**Interleukin-32 (IL32) in Homo sapiens**

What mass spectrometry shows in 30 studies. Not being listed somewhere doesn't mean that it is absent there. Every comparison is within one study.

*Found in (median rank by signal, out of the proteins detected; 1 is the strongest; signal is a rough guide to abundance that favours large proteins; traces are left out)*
  JJN-3 cells [rank 2100 of 8400 (1 study)]
  hepatocyte spheroids [rank 2200 of 3200 (1 study)]
  kidney tubular epithelial cells [rank 3800 of 9200 (1 study)]
  T cells [rank 2600 of 4000 (1 study)]
  CD4+ T cells [rank 3800 of 7700 (2 studies, 2500 to 5100)]
  CD4+ CAR-T cells [rank 3200 of 5100 (1 study)]
  liver [rank 3100 of 4600 (1 study)]
  RCC4 cells [rank 3600 of 6300 (1 study)]
  OPM-2 cells [rank 4200 of 8100 (1 study)]
  LP-1 cells [rank 4300 of 8100 (1 study)]
  intestinal organoid monolayers [rank 3900 of 6300 (1 study)]
  RKO cells [rank 4200 of 7300 (1 study)]
  intestinal organoid monolayers (Homo sapiens with microbial community) [rank 3900 of 6300 (1 study)]
  proximal tubular epithelial cells [rank 4400 of 6400 (1 study)]
  Jurkat cells [rank 4600 of 7000 (4 studies, 4000 to 5000)]
  Huh7 cells [rank 4800 of 7400 (1 study)]
  lymphoma cell lines [rank 6300 of 9100 (1 study)]

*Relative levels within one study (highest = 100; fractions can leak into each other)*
  MOLT-16 cells 100, BE-13 cells 79, CCRF-HSB-2 cells 75, MOLT-17 cells 71, down to REH cells 4

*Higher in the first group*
  human Caco-2 cells | TNFa-mix vs untreated | quantified only in TNFa-mix (n=6)
  human Huh7 hepatoma cells | 1 mM FAC vs untreated | 1.7× (n=4)
  human Huh7 hepatoma cells | 10 mM FAC vs untreated | 2.7× (n=4)
  human Huh7 hepatoma cells | 1 mM FAC with copper vs untreated | 2× (n=4)
  human Huh7 hepatoma cells | 10 mM FAC with copper vs untreated | 2.8× (n=4)
  human IMR90 lung fibroblasts | replicative senescent vs proliferative cells | 2.3× (n=4)
  human IMR90 lung fibroblasts | replicative senescence vs proliferative | 1.6× (n=4)
  human IMR90 lung fibroblasts | 8 uM Bortezomib (4 h) vs untreated, proliferative cells | 2.1× (n=4)
  human IMR90 lung fibroblasts | 8 uM Bortezomib (4 h) vs untreated, senescent cells | 2× (n=4)
  fresh-frozen tumour tissue from patients with liver or bile duct cancers | hepatocellular carcinoma vs intrahepatic cholangiocarcinoma on normal liver | 12× (n=6)
  human NCI-H1944 lung adenocarcinoma cells | IFN-γ (24 h) vs no IFN-γ, both with negative control siRNA | 1.9× (n=3)
  human NCI-H1944 lung adenocarcinoma cells | IFN-γ (48 h) vs no IFN-γ, both with negative control siRNA | 1.5× (n=3)
  human NCI-H1944 lung adenocarcinoma cells | IFN-γ (24 h) vs no IFN-γ, both with PTP4A1 siRNA | 2.2× (n=3)
  human NCI-H1944 lung adenocarcinoma cells | IFN-γ (48 h) vs no IFN-γ, both with PTP4A1 siRNA | 1.7× (n=3)
  human OCI-Ly8 diffuse large B cell lymphoma cells | DOT1L inhibitor plus EZH2 inhibitor vs DMSO | 2.4× (n=4)
  human SNU-C5 colorectal cancer cells | IFNγ priming vs no priming, both infected with EPEC-0 for 2 h | 6.2× (n=2)
  human SNU-C5 colorectal cancer cells | IFNγ priming vs no priming, both infected with EPEC-1 for 2 h | 5.9× (n=2)
  human VL-17A cells (HepG2 derivative overexpressing alcohol dehydrogenase and CYP2E1) | 100 mM ethanol for 48 h vs untreated | 1.6× (n=5)

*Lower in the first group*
  cultured human cells (FamC set) | Torin plus CK2 inhibitor vs Torin alone | 1.5× (n=4)
  cultured human cells (FamB set) | Torin plus CK2 inhibitor vs Torin alone | 1.5× (n=4)
  cultured human dermal microvascular endothelial cells from foreskin | 100 µM vemurafenib vs DMSO control (1 h) | 2× (n=3)
  proliferative early-passage human IMR90 lung fibroblasts | hydrogen peroxide (2 h, lysed 24 h later) vs untreated | quantified only in untreated (n=3)
  human naive pluripotent stem cells differentiated in 2D culture toward trophectoderm | 2% DMSO vs N2B27 medium without DMSO | 2.1×